ALDOC Fructose-bisphosphate aldolase in Sus scrofa

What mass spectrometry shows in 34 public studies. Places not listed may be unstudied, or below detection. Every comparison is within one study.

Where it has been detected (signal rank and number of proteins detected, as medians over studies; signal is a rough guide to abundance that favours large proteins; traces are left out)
  cerebral cortex | no. 9 of 4600 (1 study)
  caudate nucleus | no. 21 of 5100 (1 study)
  fermented sausage (Sus scrofa with Lactococcus lactis) | no. 38 of 1900 (1 study)
  breast | no. 54 of 2200 (1 study)
  ileum | no. 68 of 3300 (1 study)
  jejunum | no. 70 of 3500 (1 study)
  left ventricle | no. 84 of 5000 (1 study)
  stomach pylorus | no. 72 of 3000 (1 study)
  right ventricle | no. 97 of 5000 (1 study)
  skeletal muscle | no. 64 of 1900 (2 studies, 62 to 65)
  pancreatic ductal organoids | no. 140 of 8300 (1 study)
  skeletal muscle | no. 46 of 780 (1 study)
  right atrium | no. 120 of 5200 (1 study)
  left atrium | no. 150 of 5200 (1 study)
  duodenum | no. 150 of 3500 (1 study)
  peripheral blood mononuclear cells | no. 140 of 2800 (1 study)
  artery | no. 160 of 2100 (1 study)
  vocal fold | no. 170 of 1600 (1 study)
  heart | no. 210 of 2400 (1 study)
  stomach fundus | no. 220 of 2400 (1 study)
  proximal colon | no. 270 of 3500 (1 study)
  longissimus dorsi muscle | no. 410 of 5100 (1 study)
  cerebrospinal fluid | no. 160 of 740 (1 study)
  heart | no. 240 of 1400 (1 study)
  cecum | no. 390 of 3500 (1 study)
  heart left ventricle | no. 340 of 2400 (2 studies, 320 to 370)
  airway leukocytes | no. 400 of 2400 (1 study)
  small intestine submucosa | no. 330 of 1300 (1 study)
  pituitary gland | no. 740 of 6400 (1 study)
  oocytes | no. 430 of 1700 (1 study)
  blood plasma | no. 340 of 1000 (1 study)
  lung | no. 700 of 4200 (2 studies, 520 to 890)
  distal colon | no. 660 of 3200 (1 study)
  anterior pituitary cells | no. 960 of 6400 (1 study)
  articular cartilage | no. 280 of 520 (1 study)
  jejunum (Sus scrofa domesticus with Porcine epidemic diarrhea virus) | no. 460 of 1300 (1 study)
  jejunum | no. 500 of 1300 (1 study)
  liver | no. 1300 of 5600 (1 study)
  sperm | no. 610 of 1300 (1 study)
  sperm | no. 740 of 1700 (1 study)
  lung lower lobe | no. 1000 of 3200 (1 study)
  lung upper lobe | no. 1000 of 2900 (1 study)
  endometrium | no. 1400 of 5100 (1 study)
  granulosa cells | no. 1300 of 3700 (2 studies, 750 to 1800)
  lung | no. 1500 of 4600 (1 study)
  pancreas | no. 1800 of 6500 (2 studies, 1300 to 2200)
  IPEC-J2 cells (Sus scrofa with Salmonella enterica) | no. 1300 of 2100 (1 study)
  IPEC-J2 cells | no. 1300 of 2000 (1 study)

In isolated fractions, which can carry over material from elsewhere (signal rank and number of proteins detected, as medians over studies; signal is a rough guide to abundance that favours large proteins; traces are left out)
  artery, decellularized extracellular matrix | no. 160 of 2400 (1 study)
  breast, decellularized extracellular matrix | no. 230 of 1300 (1 study)

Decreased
  skeletal muscle (tibialis cranialis) of 3.5-month-old pigs; Duchenne muscular dystrophy model (DMD exon 52 deletion) vs wild type: 2.3-fold (n=3)